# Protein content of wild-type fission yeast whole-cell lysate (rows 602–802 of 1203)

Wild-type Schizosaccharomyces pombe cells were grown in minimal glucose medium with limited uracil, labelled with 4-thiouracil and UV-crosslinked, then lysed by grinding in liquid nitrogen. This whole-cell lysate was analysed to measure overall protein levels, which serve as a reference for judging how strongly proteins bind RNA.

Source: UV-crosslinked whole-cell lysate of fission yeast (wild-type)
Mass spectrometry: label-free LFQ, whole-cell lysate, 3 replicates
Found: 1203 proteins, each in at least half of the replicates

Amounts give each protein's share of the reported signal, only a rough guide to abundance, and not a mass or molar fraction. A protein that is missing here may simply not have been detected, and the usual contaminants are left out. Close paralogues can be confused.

Gene,Name,Share (%),Found in
elf1,mRNA export factor elf1,0.014,3/3
SPAC1687.21,Probable phosphatase C1687.21,0.014,3/3
SPAPYUK71.03c,Uncharacterized protein PYUK71.03c,0.014,3/3
erg11,Lanosterol 14-alpha demethylase erg11,0.014,3/3
rpl3702/rpl3703,Large ribosomal subunit protein eL37B,0.014,2/3
SPBC14C8.04,Probable acetolactate synthase small subunit,0.014,3/3
cdc37,Hsp90 co-chaperone Cdc37,0.014,3/3
SPAC11D3.04c,Uncharacterized protein C11D3.04c,0.014,3/3
mge1,"GrpE protein homolog, mitochondrial",0.014,3/3
SPAC9.07c,Uncharacterized GTP-binding protein C9.07c,0.014,3/3
ekc1,Extragenic suppressor of kinetochore protein 1,0.014,3/3
ath1,Ataxin-2 homolog,0.014,3/3
ssa1,Probable heat shock protein ssa1,0.014,3/3
ade4,Amidophosphoribosyltransferase,0.014,3/3
sui1,Protein translation factor sui1,0.014,3/3
SPBC1773.04,Putative uncharacterized oxidoreductase C1773.04,0.014,3/3
atp16,"ATP synthase subunit delta, mitochondrial",0.014,3/3
rps2601,Small ribosomal subunit protein eS26A,0.014,3/3
nro1,Negative regulator of ofd1,0.014,3/3
SPAC513.07,Putative uncharacterized oxidoreductase C513.07,0.014,3/3
tim8,Mitochondrial import inner membrane translocase subunit tim8,0.014,3/3
skb1,Protein arginine N-methyltransferase skb1,0.014,3/3
dpm1,Dolichol-phosphate mannosyltransferase,0.014,3/3
lap2,Leucine aminopeptidase 2,0.014,3/3
SPBC25H2.16c,Probable ADP-ribosylation factor-binding protein C25H2.16c,0.014,3/3
SPBC3H7.07c,Probable phosphoserine phosphatase,0.013,3/3
gmf1,Actin-depolymerizing factor gmf1,0.013,3/3
met11,Methylenetetrahydrofolate reductase 2,0.013,3/3
SPAC4G9.12,Probable gluconokinase,0.013,3/3
SPAC3A11.10c,Uncharacterized dipeptidase C3A11.10c,0.013,3/3
fkbp39,FK506-binding protein 39 kDa,0.013,3/3
cct6,T-complex protein 1 subunit zeta,0.013,3/3
vma6,V-type proton ATPase subunit d,0.013,3/3
SPBC21C3.14c,Uncharacterized protein C21C3.14c,0.013,3/3
SPAC694.04c,MYG1 protein C694.04c,0.013,3/3
arc3,Actin-related protein 2/3 complex subunit 3,0.013,3/3
xks1,Xylulose kinase,0.013,3/3
sdh1,"Probable succinate dehydrogenase [ubiquinone] flavoprotein subunit, mitochondrial",0.013,3/3
tbp1,26S proteasome regulatory subunit 6A,0.013,3/3
SPBC660.15,Uncharacterized RNA-binding protein C660.15,0.013,3/3
SPAC105.02c,Ankyrin repeat-containing protein C105.02c,0.013,3/3
rib4,"6,7-dimethyl-8-ribityllumazine synthase",0.012,3/3
mic60,MICOS complex subunit mic60,0.012,3/3
cdc4,Myosin regulatory light chain cdc4,0.012,3/3
tim44,Mitochondrial import inner membrane translocase subunit tim44,0.012,3/3
imp1,Importin subunit alpha-2,0.012,3/3
yop1,Protein yop1,0.012,3/3
hsp78,"Heat shock protein 78, mitochondrial",0.012,3/3
idh1,"Isocitrate dehydrogenase [NAD] subunit 1, mitochondrial",0.012,3/3
vma5,V-type proton ATPase subunit C,0.012,3/3
cyt1,"Cytochrome c1, heme protein, mitochondrial",0.012,3/3
sty1,Mitogen-activated protein kinase sty1,0.012,3/3
SPAC6B12.04c,Uncharacterized aminotransferase C6B12.04c,0.012,3/3
rpb2,DNA-directed RNA polymerase II subunit RPB2,0.012,3/3
cfr1,Cell fusion protein cfr1,0.012,3/3
oca8,Probable cytochrome b5 2,0.012,3/3
SPCC1795.05c,Uridylate kinase,0.012,3/3
rpn9,Probable 26S proteasome regulatory subunit rpn9,0.012,3/3
SPCC663.15c,Uncharacterized protein C663.15c,0.012,3/3
SPAC644.09,Pyridoxal phosphate homeostasis protein,0.012,3/3
SPCC825.01,Uncharacterized ABC transporter ATP-binding protein C825.01,0.012,2/3
rpn8,26S proteasome regulatory subunit rpn8,0.012,3/3
his7,Histidine biosynthesis bifunctional protein his7,0.012,3/3
cta1,Catalase,0.012,3/3
SPCC338.12,Uncharacterized protein C338.12,0.012,3/3
SPAC806.04c,Damage-control phosphatase SPAC806.04c,0.012,3/3
cbf5,H/ACA ribonucleoprotein complex subunit cbf5,0.012,3/3
SPAC23A1.14c,Uncharacterized trans-sulfuration enzyme C23A1.14c,0.011,3/3
hpt1,Hypoxanthine-guanine phosphoribosyltransferase,0.011,3/3
SPBPJ4664.04,Putative coatomer subunit alpha,0.011,3/3
rpb1,DNA-directed RNA polymerase II subunit rpb1,0.011,3/3
pmi40,Mannose-6-phosphate isomerase,0.011,3/3
ure1,Urease,0.011,3/3
mdm28,"LETM1 domain-containing protein mdm28, mitochondrial",0.011,3/3
obp1,Oxysterol-binding protein-like protein 1,0.011,3/3
pdc1,Enhancer of mRNA-decapping protein 4-like protein pdc1,0.011,3/3
fhn1,Non-classical export protein 2 homolog,0.011,3/3
gas1,"1,3-beta-glucanosyltransferase gas1",0.011,2/3
vtc2,Vacuolar transporter chaperone complex subunit 2,0.011,3/3
cox6,"Cytochrome c oxidase subunit 6, mitochondrial",0.011,3/3
SPAC694.02,Uncharacterized helicase C694.02,0.011,3/3
SPBC30D10.14,Uncharacterized AIM2 family protein C30D10.14,0.011,3/3
ubc4,Ubiquitin-conjugating enzyme E2 4,0.011,2/3
SPBC29A10.12,Coiled-coil domain-containing protein 124 homolog,0.011,3/3
SPCC736.13,Uncharacterized oxidoreductase C736.13,0.011,3/3
pan1,Actin cytoskeleton-regulatory complex protein pan1,0.011,3/3
kap95,Importin subunit beta-1,0.011,3/3
aes1,Antisense-enhancing sequence 1,0.011,2/3
SPBC3E7.07c,Protein PBDC1 homolog,0.011,3/3
lcb1,Serine palmitoyltransferase 1,0.011,3/3
wrs1,"Tryptophan--tRNA ligase, cytoplasmic",0.011,3/3
gdi1,Probable secretory pathway GDP dissociation inhibitor 1,0.011,3/3
fmn1,Riboflavin kinase,0.011,3/3
SPCC1840.05c,Probable phosphoribomutase,0.011,3/3
sec24,Protein transport protein sec24,0.01,3/3
skp1,Suppressor of kinetochore protein 1,0.01,3/3
ubx3,UBX domain-containing protein 3,0.01,3/3
let1,26S proteasome regulatory subunit 8 homolog,0.01,3/3
met16,Probable phosphoadenosine phosphosulfate reductase,0.01,3/3
smd3,Small nuclear ribonucleoprotein Sm D3,0.01,3/3
SPCC1827.02c,Probable choline-phosphate cytidylyltransferase,0.01,3/3
dbp5,ATP-dependent RNA helicase dbp5,0.01,3/3
sec17,Probable vesicular-fusion protein sec17 homolog,0.01,3/3
atp3,"ATP synthase subunit gamma, mitochondrial",0.01,3/3
vma13,V-type proton ATPase subunit H,0.01,3/3
SPAC2C4.04c,UPF0538 protein C2C4.04c,0.01,3/3
rds1,Protein rds1,0.01,3/3
SPAC4H3.01,Uncharacterized J domain-containing protein C4H3.01,0.01,3/3
SPCC737.06c,Putative glutamate--cysteine ligase regulatory subunit,0.01,3/3
rpn7,26S proteasome regulatory subunit rpn7,0.01,3/3
SPBC11C11.06c,Uncharacterized protein C11C11.06c,0.01,3/3
gly1,Probable low-specificity L-threonine aldolase,0.01,3/3
pup3,Probable proteasome subunit beta type-3,0.01,3/3
SPAC25B8.10,Uncharacterized methyltransferase-like C25B8.10,0.0099,3/3
SPAC1486.06,Probable nicotinate phosphoribosyltransferase,0.0099,3/3
cox5,"Cytochrome c oxidase polypeptide 5, mitochondrial",0.0098,3/3
ncs1,Calcium-binding protein NCS-1,0.0098,3/3
ubc13,Ubiquitin-conjugating enzyme E2 13,0.0097,3/3
lcb2,Serine palmitoyltransferase 2,0.0097,3/3
tif11,Eukaryotic translation initiation factor 1A,0.0096,3/3
SPAC13C5.04,Putative glutamine amidotransferase-like protein C13C5.04,0.0094,3/3
ade6,Phosphoribosylaminoimidazole carboxylase,0.0094,3/3
thr1,Homoserine kinase,0.0094,3/3
ptc1,Protein phosphatase 2C homolog 1,0.0094,3/3
asl1,Alkali-sensitive linkage protein 1,0.0094,3/3
SPAC6F12.06,Rho GDP-dissociation inhibitor,0.0093,3/3
cka1,Casein kinase II subunit alpha,0.0093,3/3
spt5,Transcription elongation factor spt5,0.0093,3/3
ssr1,SWI/SNF and RSC complexes subunit ssr1,0.0092,3/3
SPBC1271.14,"Arginine biosynthesis bifunctional protein ArgJ, mitochondrial",0.0092,3/3
arc4,Actin-related protein 2/3 complex subunit 4,0.0091,3/3
mrt4,Ribosome assembly factor mrt4,0.0091,3/3
rmt3,Ribosomal protein arginine N-methyltransferase rmt3,0.0091,3/3
SPBC3D6.13c,Uncharacterized protein C3D6.13c,0.0091,3/3
sal3,Importin subunit beta-3,0.009,3/3
bio2,Biotin synthase,0.009,3/3
psi1,Protein psi1,0.009,3/3
SPBC4.03c,Uncharacterized protein C4.03c,0.009,3/3
spm2,Ubiquitin-conjugating enzyme spm2,0.009,3/3
mep33,mRNA export protein 33,0.0089,3/3
SPBC713.03,"Putative D-lactate dehydrogenase C713.03, mitochondrial",0.0089,3/3
SPBC365.01,CRAL-TRIO domain-containing protein C365.01,0.0089,3/3
pho4,Thiamine-repressible acid phosphatase pho4,0.0088,3/3
dis2,Serine/threonine-protein phosphatase PP1-1,0.0088,3/3
vps74,Vacuolar protein sorting-associated protein 74,0.0088,3/3
nsp1,Nucleoporin nsp1,0.0088,3/3
grx4,Monothiol glutaredoxin-4,0.0088,3/3
SPCC663.09c,Uncharacterized oxidoreductase C663.09c,0.0088,3/3
SPBC4B4.04,Eukaryotic translation initiation factor 2A,0.0088,3/3
icl2,Mitochondrial 2-methylisocitrate lyase,0.0087,3/3
pob3,FACT complex subunit pob3,0.0087,3/3
ucp8,UBA domain-containing protein 8,0.0087,3/3
txl1,Thioredoxin-like protein 1,0.0086,3/3
sec26,Coatomer subunit beta,0.0086,3/3
SPCC1281.06c,Probable acyl-CoA desaturase,0.0086,3/3
sib2,L-ornithine N(5)-monooxygenase,0.0085,3/3
tub1,Tubulin alpha-2 chain,0.0085,3/3
rmt1,Protein arginine N-methyltransferase 1,0.0085,3/3
SPAC11D3.02c,UPF0039 protein C11D3.02c,0.0085,3/3
mpd2,GYF domain-containing protein mpd2,0.0084,3/3
arg3,"Ornithine carbamoyltransferase, mitochondrial",0.0084,3/3
cao1,Copper amine oxidase 1,0.0084,3/3
uch2,Ubiquitin carboxyl-terminal hydrolase 2,0.0083,3/3
SPAP32A8.02,Uncharacterized oxidoreductase P32A8.02,0.0083,3/3
ubp12,Probable ubiquitin carboxyl-terminal hydrolase 12,0.0083,3/3
SPAC4C5.01,Uncharacterized protein C4C5.01,0.0083,3/3
tim13,Mitochondrial import inner membrane translocase subunit tim13,0.0083,3/3
mlo1,Protein mlo1,0.0082,3/3
isp7,Sexual differentiation process protein isp7,0.0082,3/3
sec231,Protein transport protein sec23-1,0.0082,3/3
sum2,Protein sum2,0.0082,3/3
alo1,"D-arabinono-1,4-lactone oxidase",0.0081,3/3
rmt2,Protein arginine N-methyltransferase 2,0.0081,2/3
twf1,Twinfilin,0.0081,3/3
kgd2,"Probable dihydrolipoyllysine-residue succinyltransferase component of 2-oxoglutarate dehydrogenase complex, mitochondrial",0.0081,3/3
SPBC1271.04c,Probable deoxyhypusine synthase,0.0081,3/3
rpn10,26S proteasome regulatory subunit rpn10,0.0081,3/3
ish1,Stress response protein ish1,0.008,3/3
lub1,Ubiquitin homeostasis protein lub1,0.008,3/3
SPCC553.02,Putative glutamine-dependent NAD(+) synthetase,0.008,3/3
SPAC15E1.04,Probable thymidylate synthase,0.008,3/3
trp4,Anthranilate phosphoribosyltransferase,0.008,3/3
svf1,Ceramide-binding protein svf1,0.008,3/3
SPAC1805.02c,Probable electron transfer flavoprotein subunit beta,0.008,3/3
hem12,Uroporphyrinogen decarboxylase,0.0079,3/3
tup12,Transcriptional repressor tup12,0.0079,3/3
gtb1,Glucosidase 2 subunit beta,0.0079,3/3
SPCC663.13c,Uncharacterized N-acetyltransferase C663.13c,0.0077,3/3
coq5,"2-methoxy-6-polyprenyl-1,4-benzoquinol methylase, mitochondrial",0.0077,3/3
SPAC16C9.02c,S-methyl-5'-thioadenosine phosphorylase,0.0077,3/3
SPBC216.03,UPF0659 protein C216.03,0.0077,3/3
pim1,"Lon protease homolog, mitochondrial",0.0076,2/3
SPCC663.06c,Uncharacterized oxidoreductase C663.06c,0.0076,3/3
rrp45,Exosome complex component rrp45,0.0075,2/3
arx1,Probable metalloprotease arx1,0.0074,3/3
tif5,Probable eukaryotic translation initiation factor 5,0.0074,3/3
SPBP35G2.12,Uncharacterized Nudix hydrolase P35G2.12,0.0074,3/3
sec18,Vesicular-fusion protein sec18,0.0074,3/3
iws1,Transcription factor iws1,0.0074,3/3
get4,Golgi to ER traffic protein 4,0.0074,3/3
smd2,Small nuclear ribonucleoprotein Sm D2,0.0074,3/3